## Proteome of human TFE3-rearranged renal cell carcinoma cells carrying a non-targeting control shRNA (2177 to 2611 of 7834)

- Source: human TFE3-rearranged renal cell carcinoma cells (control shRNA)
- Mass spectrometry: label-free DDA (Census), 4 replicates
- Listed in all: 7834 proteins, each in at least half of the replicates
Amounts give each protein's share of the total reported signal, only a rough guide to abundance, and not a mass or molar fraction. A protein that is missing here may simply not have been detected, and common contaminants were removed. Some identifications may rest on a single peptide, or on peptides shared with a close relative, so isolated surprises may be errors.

PFKM (ATP-dependent 6-phosphofructokinase, muscle type): 94 ppm; JMJD1C (Probable JmjC domain-containing histone demethylation protein 2C): 94 ppm; PSMD7 (26S proteasome non-ATPase regulatory subunit 7): 93 ppm; CUL4A (Cullin-4A): 93 ppm; GPR143 (G-protein coupled receptor 143): 93 ppm; RAB37 (Ras-related protein Rab-37): 93 ppm; POLR2M (DNA-directed RNA polymerase II subunit GRINL1A): 93 ppm; RIPOR1 (Rho family-interacting cell polarization regulator 1): 93 ppm.
HTRA2 (Serine protease HTRA2, mitochondrial): 93 ppm; GPR107 (Protein GPR107): 93 ppm; ADSL (Adenylosuccinate lyase): 93 ppm; AKAP13 (A-kinase anchor protein 13): 93 ppm; ERC2 (ERC protein 2): 93 ppm; ITGB5 (Integrin beta-5): 93 ppm; UHRF1 (E3 ubiquitin-protein ligase UHRF1): 93 ppm; PLEKHF2 (Pleckstrin homology domain-containing family F member 2): 93 ppm.
TAPBP (Tapasin): 92 ppm; PITPNB (Phosphatidylinositol transfer protein beta isoform): 92 ppm; DNAJB6 (DnaJ homolog subfamily B member 6): 92 ppm; CDYL (Chromodomain Y-like protein): 92 ppm; PALS1 (Protein PALS1): 92 ppm; RPS12 (Small ribosomal subunit protein eS12): 92 ppm; ITPRID2 (Protein ITPRID2): 92 ppm; ILVBL (2-hydroxyacyl-CoA lyase 2): 92 ppm.
IKBKB (Inhibitor of nuclear factor kappa-B kinase subunit beta): 92 ppm; USE1 (Vesicle transport protein USE1): 92 ppm; GLRX3 (Glutaredoxin-3): 92 ppm; KIRREL1 (Kin of IRRE-like protein 1): 92 ppm; DNAJB1 (DnaJ homolog subfamily B member 1): 92 ppm; BRCA2 (Breast cancer type 2 susceptibility protein): 92 ppm; RMDN3 (Regulator of microtubule dynamics protein 3): 92 ppm; ADRM1 (Proteasomal ubiquitin receptor ADRM1): 91 ppm.
GNAZ (Guanine nucleotide-binding protein G(z) subunit alpha): 91 ppm; MTERF3 (Transcription termination factor 3, mitochondrial): 91 ppm; PRR11 (Proline-rich protein 11): 91 ppm; GCC1 (GRIP and coiled-coil domain-containing protein 1): 91 ppm; KIFAP3 (Kinesin-associated protein 3): 91 ppm; CYRIB (CYFIP-related Rac1 interactor B): 91 ppm; RFTN1 (Raftlin): 91 ppm; DNAJC2 (DnaJ homolog subfamily C member 2): 91 ppm.
MARK3 (MAP/microtubule affinity-regulating kinase 3): 91 ppm; SCAMP2 (Secretory carrier-associated membrane protein 2): 91 ppm; TGFBR1 (TGF-beta receptor type-1): 91 ppm; TACC1 (Transforming acidic coiled-coil-containing protein 1): 91 ppm; SAMHD1 (Deoxynucleoside triphosphate triphosphohydrolase SAMHD1): 90 ppm; NCAM1 (Neural cell adhesion molecule 1): 90 ppm; SOAT1 (Sterol O-acyltransferase 1): 90 ppm; NIBAN2 (Protein Niban 2): 90 ppm.
CSNK1A1 (Casein kinase I isoform alpha): 90 ppm; RANBP1 (Ran-specific GTPase-activating protein): 90 ppm; RAB39B (Ras-related protein Rab-39B): 90 ppm; MCCC1 (Methylcrotonoyl-CoA carboxylase subunit alpha, mitochondrial): 90 ppm; PREB (Guanine nucleotide-exchange factor SEC12): 90 ppm; SPTLC1 (Serine palmitoyltransferase 1): 90 ppm; PYM1 (Partner of Y14 and mago): 90 ppm; FBXL20 (F-box/LRR-repeat protein 20): 90 ppm.
GORAB (RAB6-interacting golgin): 90 ppm; NDUFV2 (NADH dehydrogenase [ubiquinone] flavoprotein 2, mitochondrial): 90 ppm; MKRN2 (E3 ubiquitin-protein ligase makorin-2): 90 ppm; RING1 (E3 ubiquitin-protein ligase RING1): 90 ppm; RAB39A (Ras-related protein Rab-39A): 90 ppm; COG1 (Conserved oligomeric Golgi complex subunit 1): 90 ppm; ADAM10 (Disintegrin and metalloproteinase domain-containing protein 10): 90 ppm; PPA2 (Inorganic pyrophosphatase 2, mitochondrial): 90 ppm.
FXN (Frataxin, mitochondrial): 90 ppm; G3BP2 (Ras GTPase-activating protein-binding protein 2): 90 ppm; CYP20A1 (Cytochrome P450 20A1): 90 ppm; RPL9 (Large ribosomal subunit protein uL6): 90 ppm; SIPA1L3 (Signal-induced proliferation-associated 1-like protein 3): 90 ppm; CHAF1A (Chromatin assembly factor 1 subunit A): 89 ppm; GORASP2 (Golgi reassembly-stacking protein 2): 89 ppm; DPYSL3 (Dihydropyrimidinase-related protein 3): 89 ppm.
C3 (Complement C3): 89 ppm; NECTIN2 (Nectin-2): 89 ppm; STK24 (Serine/threonine-protein kinase 24): 89 ppm; TMEM192 (Transmembrane protein 192): 89 ppm; VBP1 (Prefoldin subunit 3): 89 ppm; DPY30 (Protein dpy-30 homolog): 89 ppm; STRIP2 (Striatin-interacting protein 2): 89 ppm; CWC15 (Spliceosome-associated protein CWC15 homolog): 89 ppm.
APOOL (MICOS complex subunit MIC27): 89 ppm; MAST2 (Microtubule-associated serine/threonine-protein kinase 2): 89 ppm; RFC3 (Replication factor C subunit 3): 89 ppm; AAK1 (AP2-associated protein kinase 1): 89 ppm; LNPK (Endoplasmic reticulum junction formation protein lunapark): 89 ppm; WDR18 (WD repeat-containing protein 18): 89 ppm; ZC3H11B (Zinc finger CCCH domain-containing protein 11B): 89 ppm; UBE4A (Ubiquitin conjugation factor E4 A): 89 ppm.
ERO1B (ERO1-like protein beta): 88 ppm; CD99 (CD99 antigen): 88 ppm; PAWR (PRKC apoptosis WT1 regulator protein): 88 ppm; CLPB (Mitochondrial disaggregase): 88 ppm; AIF1L (Allograft inflammatory factor 1-like): 88 ppm; DDX19B (ATP-dependent RNA helicase DDX19B): 88 ppm; DAZAP1 (DAZ-associated protein 1): 88 ppm; DYNC1LI1 (Cytoplasmic dynein 1 light intermediate chain 1): 88 ppm.
ZDHHC17 (Palmitoyltransferase ZDHHC17): 88 ppm, found in 3 of 4; ASCC3 (Activating signal cointegrator 1 complex subunit 3): 88 ppm; DUT (Deoxyuridine 5'-triphosphate nucleotidohydrolase, mitochondrial): 88 ppm; MRRF (Ribosome-recycling factor, mitochondrial): 88 ppm; CLP1 (Polyribonucleotide 5'-hydroxyl-kinase Clp1): 88 ppm; DPY19L3 (Protein C-mannosyl-transferase DPY19L3): 88 ppm; PFAS (Phosphoribosylformylglycinamidine synthase): 88 ppm; ZW10 (Centromere/kinetochore protein zw10 homolog): 88 ppm.
BCAP29 (B-cell receptor-associated protein 29): 87 ppm; TRIP6 (Thyroid receptor-interacting protein 6): 87 ppm; VAMP8 (Vesicle-associated membrane protein 8): 87 ppm; TNRC6B (Trinucleotide repeat-containing gene 6B protein): 87 ppm; SARS2 (Serine--tRNA ligase, mitochondrial): 87 ppm; DAPK1 (Death-associated protein kinase 1): 87 ppm; ARID2 (AT-rich interactive domain-containing protein 2): 87 ppm; EEFSEC (Selenocysteine-specific elongation factor): 87 ppm.
LRPAP1 (Alpha-2-macroglobulin receptor-associated protein): 87 ppm; CIAPIN1 (Anamorsin): 87 ppm; LOXL2 (Lysyl oxidase homolog 2): 87 ppm; SUB1 (Activated RNA polymerase II transcriptional coactivator p15): 87 ppm; PRPF38B (Pre-mRNA-splicing factor 38B): 87 ppm; NUSAP1 (Nucleolar and spindle-associated protein 1): 87 ppm; PRPS1 (Ribose-phosphate pyrophosphokinase 1): 87 ppm; WDR3 (WD repeat-containing protein 3): 87 ppm.
RBM22 (Pre-mRNA-splicing factor RBM22): 87 ppm; ALDH9A1 (4-trimethylaminobutyraldehyde dehydrogenase): 87 ppm; PPP1R9A (Neurabin-1): 86 ppm; CEP350 (Centrosome-associated protein 350): 86 ppm; SUCO (SUN domain-containing ossification factor): 86 ppm; LARP4 (La-related protein 4): 86 ppm; KLC2 (Kinesin light chain 2): 86 ppm; PTK2 (Focal adhesion kinase 1): 86 ppm.
CMTR1 (Cap-specific mRNA (nucleoside-2'-O-)-methyltransferase 1): 86 ppm; MRPL22 (Large ribosomal subunit protein uL22m): 86 ppm; IGF2BP1 (Insulin-like growth factor 2 mRNA-binding protein 1): 86 ppm; ATP6V0D1 (V-type proton ATPase subunit d 1): 86 ppm; NDUFS8 (NADH dehydrogenase [ubiquinone] iron-sulfur protein 8, mitochondrial): 86 ppm; COMT (Catechol O-methyltransferase): 86 ppm; AIMP1 (Aminoacyl tRNA synthase complex-interacting multifunctional protein 1): 86 ppm; ZNF512 (Zinc finger protein 512): 86 ppm.
NFXL1 (NF-X1-type zinc finger protein NFXL1): 86 ppm; KRTCAP2 (Dolichyl-diphosphooligosaccharide--protein glycosyltransferase subunit KCP2): 86 ppm; SPATS2L (SPATS2-like protein): 86 ppm; SYAP1 (Synapse-associated protein 1): 86 ppm; PSMB1 (Proteasome subunit beta type-1): 86 ppm; ESCO1 (N-acetyltransferase ESCO1): 86 ppm; CD82 (CD82 antigen): 86 ppm; BRWD1 (Bromodomain and WD repeat-containing protein 1): 86 ppm.
TOMM20 (Mitochondrial import receptor subunit TOM20 homolog): 85 ppm; RASAL2 (Ras GTPase-activating protein nGAP): 85 ppm; SYNJ2 (Synaptojanin-2): 85 ppm; CAPZA2 (F-actin-capping protein subunit alpha-2): 85 ppm; ETF1 (Eukaryotic peptide chain release factor subunit 1): 85 ppm; SMPDL3B (Acid sphingomyelinase-like phosphodiesterase 3b): 85 ppm; ZRANB2 (Zinc finger Ran-binding domain-containing protein 2): 85 ppm; SERPINB6 (Serpin B6): 85 ppm.
GEMIN5 (Gem-associated protein 5): 85 ppm; WASHC5 (WASH complex subunit 5): 85 ppm; NADK2 (NAD kinase 2, mitochondrial): 85 ppm; VRK1 (Serine/threonine-protein kinase VRK1): 85 ppm; PKN3 (Serine/threonine-protein kinase N3): 85 ppm; CYB5R1 (NADH-cytochrome b5 reductase 1): 85 ppm; ABCC4 (ATP-binding cassette sub-family C member 4): 85 ppm; PLXNA1 (Plexin-A1): 85 ppm.
HGS (Hepatocyte growth factor-regulated tyrosine kinase substrate): 85 ppm; DHRS1 (Dehydrogenase/reductase SDR family member 1): 85 ppm; CYFIP2 (Cytoplasmic FMR1-interacting protein 2): 85 ppm; TACC2 (Transforming acidic coiled-coil-containing protein 2): 84 ppm; AKAP17A (A-kinase anchor protein 17A): 84 ppm; MRTO4 (mRNA turnover protein 4 homolog): 84 ppm; PNISR (Arginine/serine-rich protein PNISR): 84 ppm; SERPINB1 (Leukocyte elastase inhibitor): 84 ppm.
SPAG1 (Sperm-associated antigen 1): 84 ppm; PPP2CB (Serine/threonine-protein phosphatase 2A catalytic subunit beta isoform): 84 ppm; ATP6V1E1 (V-type proton ATPase subunit E 1): 84 ppm; ADD3 (Gamma-adducin): 84 ppm; SNRPF (Small nuclear ribonucleoprotein F): 84 ppm; INTS3 (Integrator complex subunit 3): 84 ppm; USP24 (Ubiquitin carboxyl-terminal hydrolase 24): 84 ppm; ITSN1 (Intersectin-1): 84 ppm.
MORC3 (MORC family CW-type zinc finger protein 3): 84 ppm; CDH2 (Cadherin-2): 84 ppm; NUP54 (Nucleoporin p54): 84 ppm; BICD2 (Protein bicaudal D homolog 2): 83 ppm; GTF2B (Transcription initiation factor IIB): 83 ppm; GGPS1 (Geranylgeranyl pyrophosphate synthase): 83 ppm; PPIE (Peptidyl-prolyl cis-trans isomerase E): 83 ppm; ATAD2 (ATPase family AAA domain-containing protein 2): 83 ppm.
AP3D1 (AP-3 complex subunit delta-1): 83 ppm; ECI2 (Enoyl-CoA delta isomerase 2): 83 ppm; DIP2B (Disco-interacting protein 2 homolog B): 83 ppm; COX7C (Cytochrome c oxidase subunit 7C, mitochondrial): 83 ppm; MRPL47 (Large ribosomal subunit protein uL29m): 83 ppm; WDR70 (WD repeat-containing protein 70): 83 ppm; PSME2 (Proteasome activator complex subunit 2): 83 ppm; GTF3C1 (General transcription factor 3C polypeptide 1): 83 ppm.
CTSS (Cathepsin S): 83 ppm; PCF11 (Pre-mRNA cleavage complex 2 protein Pcf11): 83 ppm; TBCB (Tubulin-folding cofactor B): 83 ppm; U2AF2 (Splicing factor U2AF 65 kDa subunit): 83 ppm; URB1 (Nucleolar pre-ribosomal-associated protein 1): 83 ppm; SHMT1 (Serine hydroxymethyltransferase, cytosolic): 82 ppm; GON4L (GON-4-like protein): 82 ppm; COL4A2 (Collagen alpha-2(IV) chain): 82 ppm.
ST13P4 (Putative protein FAM10A4): 82 ppm; TEX264 (Testis-expressed protein 264): 82 ppm; MIX23 (Protein MIX23): 82 ppm; LPCAT3 (Lysophospholipid acyltransferase 5): 82 ppm; UBXN1 (UBX domain-containing protein 1): 82 ppm; MFN1 (Mitofusin-1): 82 ppm; FNDC3A (Fibronectin type-III domain-containing protein 3A): 82 ppm; IVD (Isovaleryl-CoA dehydrogenase, mitochondrial): 82 ppm.
RBBP7 (Histone-binding protein RBBP7): 82 ppm; UACA (Uveal autoantigen with coiled-coil domains and ankyrin repeats): 82 ppm; MTCH2 (Mitochondrial carrier homolog 2): 82 ppm; COPG2 (Coatomer subunit gamma-2): 82 ppm; UGP2 (UTP--glucose-1-phosphate uridylyltransferase): 82 ppm; ATP9B (Probable phospholipid-transporting ATPase IIB): 82 ppm; HEATR5B (HEAT repeat-containing protein 5B): 82 ppm; VASP (Vasodilator-stimulated phosphoprotein): 82 ppm.
ITGA1 (Integrin alpha-1): 82 ppm; MRPS9 (Small ribosomal subunit protein uS9m): 81 ppm; CSTF2T (Cleavage stimulation factor subunit 2 tau variant): 81 ppm; COPS2 (COP9 signalosome complex subunit 2): 81 ppm; GRSF1 (G-rich sequence factor 1): 81 ppm; PFN2 (Profilin-2): 81 ppm; EIF2AK2 (Interferon-induced, double-stranded RNA-activated protein kinase): 81 ppm; MAIP1 (m-AAA protease-interacting protein 1, mitochondrial): 81 ppm.
GNAI1 (Guanine nucleotide-binding protein G(i) subunit alpha-1): 81 ppm; CRELD1 (Protein disulfide isomerase CRELD1): 81 ppm; MIB1 (E3 ubiquitin-protein ligase MIB1): 81 ppm; GLE1 (mRNA export factor GLE1): 81 ppm; ELOC (Elongin-C): 81 ppm; USP15 (Ubiquitin carboxyl-terminal hydrolase 15): 81 ppm; EMC2 (ER membrane protein complex subunit 2): 81 ppm; EIF2B1 (Translation initiation factor eIF2B subunit alpha): 81 ppm.
DDX10 (Probable ATP-dependent RNA helicase DDX10): 81 ppm; SORT1 (Sortilin): 81 ppm; LAMB3 (Laminin subunit beta-3): 81 ppm; BCAT2 (Branched-chain-amino-acid aminotransferase, mitochondrial): 81 ppm; CXXC1 (CXXC-type zinc finger protein 1): 81 ppm; ZNF281 (Zinc finger protein 281): 80 ppm; POLE (DNA polymerase epsilon catalytic subunit A): 80 ppm; NDUFB7 (NADH dehydrogenase [ubiquinone] 1 beta subcomplex subunit 7): 80 ppm.
ZNF462 (Zinc finger protein 462): 80 ppm; PLSCR1 (Phospholipid scramblase 1): 80 ppm; FIS1 (Mitochondrial fission 1 protein): 80 ppm; UBE2K (Ubiquitin-conjugating enzyme E2 K): 80 ppm; PTPRG (Receptor-type tyrosine-protein phosphatase gamma): 80 ppm; MAP4K4 (Mitogen-activated protein kinase kinase kinase kinase 4): 80 ppm; CBX1 (Chromobox protein homolog 1): 80 ppm; DNAJB8 (DnaJ homolog subfamily B member 8): 80 ppm.
P3H2 (Prolyl 3-hydroxylase 2): 80 ppm; MTCL1 (Microtubule cross-linking factor 1): 80 ppm; EIF1AY (Eukaryotic translation initiation factor 1A, Y-chromosomal): 80 ppm; SLC7A1 (High affinity cationic amino acid transporter 1): 80 ppm; WIZ (Protein Wiz): 80 ppm; FMNL1 (Formin-like protein 1): 80 ppm; MED12 (Mediator of RNA polymerase II transcription subunit 12): 80 ppm; SF3B4 (Splicing factor 3B subunit 4): 80 ppm.
SLC30A9 (Proton-coupled zinc antiporter SLC30A9, mitochondrial): 79 ppm; PMS1 (PMS1 protein homolog 1): 79 ppm; CCDC127 (Coiled-coil domain-containing protein 127): 79 ppm; CCDC124 (Coiled-coil domain-containing protein 124): 79 ppm; PPA1 (Inorganic pyrophosphatase): 79 ppm; ARL6IP1 (ADP-ribosylation factor-like protein 6-interacting protein 1): 79 ppm; TSC2 (Tuberin): 79 ppm; ARMCX3 (Armadillo repeat-containing X-linked protein 3): 79 ppm.
ZNF451 (E3 SUMO-protein ligase ZNF451): 79 ppm; RMND1 (Required for meiotic nuclear division protein 1 homolog): 79 ppm; NFIC (Nuclear factor 1 C-type): 79 ppm; RHOC (Rho-related GTP-binding protein RhoC): 79 ppm; DHX37 (Probable ATP-dependent RNA helicase DHX37): 79 ppm; CAV1 (Caveolin-1): 79 ppm; MCM3AP (Germinal-center associated nuclear protein): 79 ppm; CYP51A1 (Lanosterol 14-alpha demethylase): 79 ppm.
BRD3 (Bromodomain-containing protein 3): 79 ppm; HECTD3 (E3 ubiquitin-protein ligase HECTD3): 79 ppm; PTPRA (Receptor-type tyrosine-protein phosphatase alpha): 79 ppm; OTUB1 (Ubiquitin thioesterase OTUB1): 78 ppm; TXNL1 (Thioredoxin-like protein 1): 78 ppm; ATAD3C (ATPase family AAA domain-containing protein 3C): 78 ppm; RMDN1 (Regulator of microtubule dynamics protein 1): 78 ppm; TUT7 (Terminal uridylyltransferase 7): 78 ppm.
OGT (UDP-N-acetylglucosamine--peptide N-acetylglucosaminyltransferase 110 kDa subunit): 78 ppm; CDK11A (Cyclin-dependent kinase 11A): 78 ppm; CDK5RAP1 (Mitochondrial tRNA methylthiotransferase CDK5RAP1): 78 ppm; AP1G1 (AP-1 complex subunit gamma-1): 78 ppm; RFC2 (Replication factor C subunit 2): 78 ppm; HIP1 (Huntingtin-interacting protein 1): 78 ppm; PALS2 (Protein PALS2): 78 ppm; SIPA1L1 (Signal-induced proliferation-associated 1-like protein 1): 78 ppm.
PTGES3 (Prostaglandin E synthase 3): 78 ppm; IFT74 (Intraflagellar transport protein 74 homolog): 78 ppm; EXOC7 (Exocyst complex component 7): 78 ppm; EIF3D (Eukaryotic translation initiation factor 3 subunit D): 78 ppm; GATD3 (Glutamine amidotransferase-like class 1 domain-containing protein 3, mitochondrial): 78 ppm; MSH3 (DNA mismatch repair protein Msh3): 77 ppm; NNMT (Nicotinamide N-methyltransferase): 77 ppm; SETSIP (Protein SETSIP): 77 ppm.
NDUFB3 (NADH dehydrogenase [ubiquinone] 1 beta subcomplex subunit 3): 77 ppm; CXCL1 (Growth-regulated alpha protein): 77 ppm; CAPNS1 (Calpain small subunit 1): 77 ppm; AGK (Acylglycerol kinase, mitochondrial): 77 ppm; TES (Testin): 77 ppm; KCTD3 (BTB/POZ domain-containing protein KCTD3): 77 ppm; PARP2 (Poly [ADP-ribose] polymerase 2): 77 ppm; NEU1 (Sialidase-1): 77 ppm.
TMEM30A (Cell cycle control protein 50A): 77 ppm; USP42 (Ubiquitin carboxyl-terminal hydrolase 42): 77 ppm; FASTKD5 (FAST kinase domain-containing protein 5, mitochondrial): 77 ppm; DDRGK1 (DDRGK domain-containing protein 1): 77 ppm; RAD21 (Double-strand-break repair protein rad21 homolog): 77 ppm; HEXA (Beta-hexosaminidase subunit alpha): 77 ppm; PHF8 (Histone lysine demethylase PHF8): 77 ppm; COA4 (Cytochrome c oxidase assembly factor 4 homolog, mitochondrial): 77 ppm.
KIDINS220 (Kinase D-interacting substrate of 220 kDa): 77 ppm; BNIP1 (Vesicle transport protein SEC20): 77 ppm; MTX1 (Metaxin-1): 77 ppm; NIPSNAP1 (Protein NipSnap homolog 1): 77 ppm; SNX4 (Sorting nexin-4): 77 ppm; ATP11C (Phospholipid-transporting ATPase IG): 77 ppm; GGCT (Gamma-glutamylcyclotransferase): 77 ppm; OCRL (Inositol polyphosphate 5-phosphatase OCRL): 77 ppm.
ARHGAP21 (Rho GTPase-activating protein 21): 77 ppm; ANO10 (Anoctamin-10): 77 ppm; ATP6V1E2 (V-type proton ATPase subunit E 2): 76 ppm; EZH2 (Histone-lysine N-methyltransferase EZH2): 76 ppm; RTF1 (RNA polymerase-associated protein RTF1 homolog): 76 ppm; GALNT4 (Polypeptide N-acetylgalactosaminyltransferase 4): 76 ppm; UQCRB (Cytochrome b-c1 complex subunit 7): 76 ppm; ADCY9 (Adenylate cyclase type 9): 76 ppm.
GNPAT (Dihydroxyacetone phosphate acyltransferase): 76 ppm; PPP2R2A (Serine/threonine-protein phosphatase 2A 55 kDa regulatory subunit B alpha isoform): 76 ppm; NDUFAF3 (NADH dehydrogenase [ubiquinone] 1 alpha subcomplex assembly factor 3): 76 ppm; NIT2 (Omega-amidase NIT2): 76 ppm; DNAJB12 (DnaJ homolog subfamily B member 12): 76 ppm; ZNF292 (Zinc finger protein 292): 76 ppm; SEPTIN6 (Septin-6): 76 ppm; MTA3 (Metastasis-associated protein MTA3): 76 ppm.
PSMD9 (26S proteasome non-ATPase regulatory subunit 9): 76 ppm; NCAPG (Condensin complex subunit 3): 76 ppm; SH3PXD2A (SH3 and PX domain-containing protein 2A): 76 ppm; SHTN1 (Shootin-1): 76 ppm; PABPC4L (Polyadenylate-binding protein 4-like): 76 ppm; ARHGAP23 (Rho GTPase-activating protein 23): 76 ppm; ACTR1B (Beta-centractin): 76 ppm; TMEM263 (Transmembrane protein 263): 76 ppm.
SAA2 (Serum amyloid A-2 protein): 76 ppm; PLCB3 (1-phosphatidylinositol 4,5-bisphosphate phosphodiesterase beta-3): 76 ppm; STRN (Striatin): 75 ppm; ATRN (Attractin): 75 ppm; MANF (Mesencephalic astrocyte-derived neurotrophic factor): 75 ppm; GIPC1 (PDZ domain-containing protein GIPC1): 75 ppm; ALPK3 (Alpha-protein kinase 3): 75 ppm; PATL1 (Protein PAT1 homolog 1): 75 ppm.
ATL3 (Atlastin-3): 75 ppm; FAT1 (Protocadherin Fat 1): 75 ppm; JPT1 (Jupiter microtubule associated homolog 1): 75 ppm; NOL11 (Nucleolar protein 11): 75 ppm; NDUFS4 (NADH dehydrogenase [ubiquinone] iron-sulfur protein 4, mitochondrial): 75 ppm; EXOC4 (Exocyst complex component 4): 75 ppm; CYP27A1 (Sterol 26-hydroxylase, mitochondrial): 75 ppm; PGGT1B (Geranylgeranyl transferase type-1 subunit beta): 75 ppm.
FASTKD2 (FAST kinase domain-containing protein 2, mitochondrial): 75 ppm; RPS26P11 (Putative ribosomal protein eS26-like): 75 ppm; INTS13 (Integrator complex subunit 13): 75 ppm; OXSR1 (Serine/threonine-protein kinase OSR1): 75 ppm; TCEA2 (Transcription elongation factor A protein 2): 74 ppm; PPP1CC (Serine/threonine-protein phosphatase PP1-gamma catalytic subunit): 74 ppm; UPF2 (Regulator of nonsense transcripts 2): 74 ppm; TSR1 (Pre-rRNA-processing protein TSR1 homolog): 74 ppm.
CCDC136 (Coiled-coil domain-containing protein 136): 74 ppm; RINT1 (RAD50-interacting protein 1): 74 ppm; SRP9 (Signal recognition particle 9 kDa protein): 74 ppm; MORF4L2 (Mortality factor 4-like protein 2): 74 ppm; DHRS7B (Dehydrogenase/reductase SDR family member 7B): 74 ppm; GLOD4 (Glyoxalase domain-containing protein 4): 74 ppm; FKBP10 (Peptidyl-prolyl cis-trans isomerase FKBP10): 74 ppm; COG4 (Conserved oligomeric Golgi complex subunit 4): 74 ppm.
SDE2 (Splicing regulator SDE2): 74 ppm; AP1M1 (AP-1 complex subunit mu-1): 74 ppm; SKP1 (S-phase kinase-associated protein 1): 74 ppm; HCK (Tyrosine-protein kinase HCK): 74 ppm; FECH (Ferrochelatase, mitochondrial): 74 ppm; DAB2 (Disabled homolog 2): 74 ppm; MRPL15 (Large ribosomal subunit protein uL15m): 74 ppm; ACTR3B (Actin-related protein 3B): 74 ppm.
CCDC137 (Coiled-coil domain-containing protein 137): 74 ppm; SLU7 (Pre-mRNA-splicing factor SLU7): 74 ppm; PABPN1 (Polyadenylate-binding protein 2): 74 ppm; TARS2 (Threonine--tRNA ligase, mitochondrial): 74 ppm; RRP9 (U3 small nucleolar RNA-interacting protein 2): 74 ppm; PFKFB2 (6-phosphofructo-2-kinase/fructose-2,6-bisphosphatase 2): 74 ppm; SEH1L (Nucleoporin SEH1): 74 ppm; OSBPL10 (Oxysterol-binding protein-related protein 10): 74 ppm.
PURB (Transcriptional regulator protein Pur-beta): 74 ppm; COA6 (Cytochrome c oxidase assembly factor 6 homolog): 74 ppm; CCT6B (T-complex protein 1 subunit zeta-2): 74 ppm; P2RX4 (P2X purinoceptor 4): 74 ppm; MIA2 (Melanoma inhibitory activity protein 2): 73 ppm; ILK (Scaffold protein ILK): 73 ppm; CD2AP (CD2-associated protein): 73 ppm; PAM16 (Mitochondrial import inner membrane translocase subunit TIM16): 73 ppm.
MAGT1 (Dolichyl-diphosphooligosaccharide--protein glycosyltransferase subunit MAGT1): 73 ppm; ARHGEF18 (Rho guanine nucleotide exchange factor 18): 73 ppm; COPS4 (COP9 signalosome complex subunit 4): 73 ppm; UTP3 (Something about silencing protein 10): 73 ppm; MRPS7 (Small ribosomal subunit protein uS7m): 73 ppm; PLS1 (Plastin-1): 73 ppm; TPP1 (Tripeptidyl-peptidase 1): 73 ppm; MCU (Calcium uniporter protein, mitochondrial): 73 ppm.
UQCC4 (Ubiquinol-cytochrome c reductase complex assembly factor 4): 73 ppm; CCDC6 (Coiled-coil domain-containing protein 6): 73 ppm; CC2D1A (Coiled-coil and C2 domain-containing protein 1A): 73 ppm; TEP1 (Telomerase protein component 1): 73 ppm; POP1 (Ribonucleases P/MRP protein subunit POP1): 73 ppm; XPO7 (Exportin-7): 73 ppm; SH3BGRL3 (SH3 domain-binding glutamic acid-rich-like protein 3): 73 ppm; ATP6V0D2 (V-type proton ATPase subunit d 2): 73 ppm.
FUNDC2 (FUN14 domain-containing protein 2): 73 ppm; DYNC2H1 (Cytoplasmic dynein 2 heavy chain 1): 73 ppm; SMPD4 (Sphingomyelin phosphodiesterase 4): 73 ppm; CD276 (CD276 antigen): 73 ppm; DDX28 (Probable ATP-dependent RNA helicase DDX28): 72 ppm; KANK2 (KN motif and ankyrin repeat domain-containing protein 2): 72 ppm; STAU2 (Double-stranded RNA-binding protein Staufen homolog 2): 72 ppm; DPP3 (Dipeptidyl peptidase 3): 72 ppm.
GTPBP2 (GTP-binding protein 2): 72 ppm; GOPC (Golgi-associated PDZ and coiled-coil motif-containing protein): 72 ppm; RBM3 (RNA-binding protein 3): 72 ppm; GBA1 (Lysosomal acid glucosylceramidase): 72 ppm; CASP8AP2 (CASP8-associated protein 2): 72 ppm; INTS4 (Integrator complex subunit 4): 72 ppm; TRAPPC8 (Trafficking protein particle complex subunit 8): 72 ppm; VPS35L (VPS35 endosomal protein-sorting factor-like): 72 ppm.
RRAS (Ras-related protein R-Ras): 72 ppm; MYO1D (Unconventional myosin-Id): 72 ppm; ATL1 (Atlastin-1): 72 ppm.